Title: L-DOPA

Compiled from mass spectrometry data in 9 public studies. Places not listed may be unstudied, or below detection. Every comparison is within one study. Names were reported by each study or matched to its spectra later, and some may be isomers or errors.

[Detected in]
* whole animal (Aphaenogaster picea)  1 study
* uterine fluid (Bos taurus)  1 study
* blood serum (Canis lupus familiaris)  1 study
* mother bulb (Corydalis yanhusuo)  1 study
* son bulb (Corydalis yanhusuo)  1 study
* fruit (Eriobotrya japonica)  1 study
* feces (Homo sapiens)  1 study
* hypothalamus neurons (Mus musculus)  1 study
* liver (Mus musculus)  1 study
* brain (Rattus norvegicus)  1 study

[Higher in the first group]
* son bulbs of field-grown Corydalis yanhusuo | maturity period vs expansion period | 5.1-fold (n=3)